Title: DUF465 domain-containing protein (BCAL1868) in Burkholderia cenocepacia [B4EAG7]

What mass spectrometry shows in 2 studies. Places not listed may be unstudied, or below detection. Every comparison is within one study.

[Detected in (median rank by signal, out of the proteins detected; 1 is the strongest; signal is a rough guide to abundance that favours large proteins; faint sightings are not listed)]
• cultured cells	no. 430 of 2200 (2 studies, 270 to 580)

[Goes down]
• pglL deletion vs wild type — Burkholderia cenocepacia K56-2 whole cells grown in LB — 1.8-fold (n=5)
• OGC deletion vs wild type — Burkholderia cenocepacia K56-2 whole cells grown in LB — 1.7-fold (n=5)
• pglL and OGC double deletion vs wild type — Burkholderia cenocepacia K56-2 whole cells grown in LB — 1.7-fold (n=5)